## Proteus mirabilis rsmB Ribosomal RNA small subunit methyltransferase B

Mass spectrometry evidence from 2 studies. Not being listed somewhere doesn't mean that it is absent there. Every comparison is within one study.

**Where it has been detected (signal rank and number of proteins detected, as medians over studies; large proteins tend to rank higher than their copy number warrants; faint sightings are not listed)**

- cultured cells; no. 720 of 1700 (1 study)
- biofilm (Proteus mirabilis with Enterococcus faecalis); no. 2600 of 5000 (1 study)
- biofilm (Proteus mirabilis with Escherichia coli); no. 2700 of 5300 (1 study)
- biofilm (Proteus mirabilis with Escherichia coli with Enterococcus faecalis); no. 3000 of 5700 (1 study)